== Caenorhabditis elegans vps-28 Vacuolar protein sorting-associated protein 28 homolog [Q9NA26] ==

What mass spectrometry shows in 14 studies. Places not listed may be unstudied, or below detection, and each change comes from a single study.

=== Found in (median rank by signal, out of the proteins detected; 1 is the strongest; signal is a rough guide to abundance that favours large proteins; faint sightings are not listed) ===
whole body — rank 2000 of 5100 (5 studies, 1700 to 2700)
whole organism — rank 1900 of 4800 (4 studies, 1500 to 2500)
young adult — rank 2100 of 5200 (2 studies, 1900 to 2200)
L4 larva — rank 2700 of 6000 (1 study)
gravid adult — rank 2100 of 3400 (1 study)
whole animal — rank 2600 of 5200 (2 studies, 2600 to 2700)